## Ran-specific GTPase-activating protein 2 (YRB2) in Saccharomyces cerevisiae

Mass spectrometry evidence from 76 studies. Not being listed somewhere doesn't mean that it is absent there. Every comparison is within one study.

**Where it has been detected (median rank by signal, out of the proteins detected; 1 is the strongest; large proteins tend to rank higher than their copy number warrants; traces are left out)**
  cultured cells [no. 1300 of 3300 (68 studies, middle half 1000 to 1500)]
  meiotic cells [no. 1300 of 2600 (1 study)]
  colonies [no. 1500 of 2500 (1 study)]

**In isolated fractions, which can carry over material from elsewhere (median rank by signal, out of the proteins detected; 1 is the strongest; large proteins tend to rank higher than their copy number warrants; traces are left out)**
  cultured cells, 78,000 g pellet [no. 540 of 2800 (1 study)]
  cultured cells, crude membranes [no. 810 of 3500 (1 study)]
  cultured cells, cytosol [no. 780 of 2600 (1 study)]
  cultured cells, 24,000 g pellet [no. 970 of 3400 (1 study)]

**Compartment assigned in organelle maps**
  nucleus [yeast cells]

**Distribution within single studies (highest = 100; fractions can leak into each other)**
  fractions of cultured cells: whole 100, crude membranes 89, carbonate-washed membranes 42, ER membranes, Rtn1 immunoisolation 38
  fractions of cultured cells: 30 kDa filter retentate 100, 50 kDa filter retentate 29, 100 kDa filter retentate 20
  fractions of cultured cells: 78,000 g pellet 100, cytosol 75, 24,000 g pellet 55, 12,000 g pellet 43, down to 1,000 g pellet 37

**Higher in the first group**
  Saccharomyces cerevisiae chemostat cultures at dilution rate 0.2 per hour | nitrogen limitation (C/N 30) vs carbon limitation | 1.9x (n=2)
  Saccharomyces cerevisiae chemostat cultures at dilution rate 0.2 per hour | nitrogen limitation (C/N 50) vs carbon limitation | 3.4x (n=2)
  Saccharomyces cerevisiae chemostat cultures at dilution rate 0.2 per hour | nitrogen limitation (C/N 115) vs carbon limitation | 3.5x (n=2)
  Saccharomyces cerevisiae cells | 42 °C for 60 min vs 25 °C, Hsf1-depleted Msn2/4-deleted cells | 1.9x (n=3)
  Saccharomyces cerevisiae cells | 37 °C for 60 min vs 25 °C, Hsf1-depleted Msn2/4-deleted cells | 2x (n=3)
  clarified lysate of Saccharomyces cerevisiae BY4742 cells from log-phase culture | desiccated and rehydrated soluble fraction vs total lysate | 1.8x (n=3)

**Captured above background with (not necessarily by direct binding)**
  anti-GFP pull-downs from Saccharomyces cerevisiae cells expressing GFP or GFP-Sgt1 | GFP-Sgt1 pull-down vs GFP alone, at 30 °C | 2.1x (n=4)

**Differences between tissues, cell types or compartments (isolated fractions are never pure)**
  Saccharomyces cerevisiae cells expressing Elo3 bait grown in SCD complete medium | Elo3-isolated ER membranes vs whole cell lysate | 1.5x lower (n=3)
  Saccharomyces cerevisiae cells expressing Rtn1 bait grown in SCD complete medium | Rtn1-isolated ER membranes vs whole cell lysate | 1.5x lower (n=3)

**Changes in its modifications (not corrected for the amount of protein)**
  S14 phosphorylation (P40517): Saccharomyces cerevisiae cells grown in SD medium | 8 days of starvation vs exponential growth, both untreated | 5x higher (n=3)
  S14 phosphorylation (P40517): Saccharomyces cerevisiae BY4741 cells | starvation vs exponential growth | 18x higher (n=2)
  S163 phosphorylation (P40517): Saccharomyces cerevisiae wild-type cells grown in synthetic dextrose complete medium | nitrogen starvation vs exponential growth, wild type | 1.5x lower (n=6)
  S179 phosphorylation (P40517): Saccharomyces cerevisiae cells grown in SD medium | 8 days of starvation vs exponential growth, both untreated | 5.2x higher (n=3)
  T31 phosphorylation (P40517): Saccharomyces cerevisiae cells grown in synthetic dextrose complete medium | rim15 deletion vs wild type, both treated with rapamycin for 1 h | 2.4x lower (n=3)